## Proteins from human SH-SY5Y cell extract captured by S65-phosphorylated ubiquitin versus empty beads

During mitochondrial damage the kinase PINK1 phosphorylates ubiquitin at serine 65, and phospho-ubiquitin binds and activates the ubiquitin ligase Parkin. Strep-tagged ubiquitin with phosphoserine 65 was produced in bacteria by genetic code expansion, immobilized and incubated with SH-SY5Y neuroblastoma cell extract. Bound proteins were compared with empty beads by label-free mass spectrometry.

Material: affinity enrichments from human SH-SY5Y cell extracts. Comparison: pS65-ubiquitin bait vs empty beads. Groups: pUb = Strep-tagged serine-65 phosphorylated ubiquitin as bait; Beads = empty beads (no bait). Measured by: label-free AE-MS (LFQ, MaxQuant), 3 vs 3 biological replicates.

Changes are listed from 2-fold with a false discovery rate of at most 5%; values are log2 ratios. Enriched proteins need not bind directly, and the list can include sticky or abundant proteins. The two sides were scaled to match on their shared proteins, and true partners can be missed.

Of 847 proteins compared, 32 were enriched.

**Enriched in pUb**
gene,accession,description,log2 fold change
OTUB1,Q96FW1,Ubiquitin thioesterase OTUB1,+12.2
UBA6,A0AVT1,Ubiquitin-like modifier-activating enzyme 6,+11.7
USP5,P45974,Ubiquitin carboxyl-terminal hydrolase 5,+11.5
UCHL1,P09936,Ubiquitin carboxyl-terminal hydrolase isozyme L1,+8.4
UBR2,Q8IWV8,E3 ubiquitin-protein ligase UBR2,+7.7
UBA1,P22314,Ubiquitin-like modifier-activating enzyme 1,+7.2
WRNIP1,Q96S55,ATPase WRNIP1,+5.9
RAD18,Q9NS91,E3 ubiquitin-protein ligase RAD18,+5.9
UBE2L3/UBE2L5,P68036,Ubiquitin-conjugating enzyme E2 L3,+5.8
TCAF1,Q9Y4C2,TRPM8 channel-associated factor 1,+5.7
UBE2K,P61086,Ubiquitin-conjugating enzyme E2 K,+4.9
UBE2N/UBE2NL,P61088,Ubiquitin-conjugating enzyme E2 N,+4.8
UBR5,O95071,E3 ubiquitin-protein ligase UBR5,+4.5
UBR4,Q5T4S7,E3 ubiquitin-protein ligase UBR4,+3.5
BRCC3,P46736,Lys-63-specific deubiquitinase BRCC36,+3.4
BAG6,P46379,Large proline-rich protein BAG6,+3.3
HUWE1,Q7Z6Z7,E3 ubiquitin-protein ligase HUWE1,+3.1
HERC4,Q5GLZ8,Probable E3 ubiquitin-protein ligase HERC4,+2.9
HIP1,O00291,Huntingtin-interacting protein 1,+2.2
RNF20,Q5VTR2,E3 ubiquitin-protein ligase BRE1A,+2.2

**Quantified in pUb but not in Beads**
gene,accession,name,replicates detected
USP3,Q9Y6I4,Ubiquitin carboxyl-terminal hydrolase 3,3/3
UBE2D2,P62837,Ubiquitin-conjugating enzyme E2 D2,3/3
HDAC6,Q9UBN7,Protein deacetylase HDAC6,3/3
UCHL3,P15374,Ubiquitin carboxyl-terminal hydrolase isozyme L3,3/3
UBE2A,P49459,Ubiquitin-conjugating enzyme E2 A,3/3
RNF25,Q96BH1,E3 ubiquitin-protein ligase RNF25,3/3
USP16,Q9Y5T5,Ubiquitin carboxyl-terminal hydrolase 16,3/3
UBE2E1,P51965,Ubiquitin-conjugating enzyme E2 E1,3/3
RABGEF1,Q9UJ41,Rab5 GDP/GTP exchange factor,3/3
RLIM,Q9NVW2,E3 ubiquitin-protein ligase RLIM,3/3
SDF2L1,Q9HCN8,Stromal cell-derived factor 2-like protein 1,3/3
HECTD1,Q9ULT8,E3 ubiquitin-protein ligase HECTD1,3/3

The phosphorylated bait still recruits the E1 enzymes UBA1 and UBA6, deubiquitinases (OTUB1, USP5, UCHL1), E2s and several E3 ligases. USP16 and HDAC6 were detected with the bait but not with empty beads.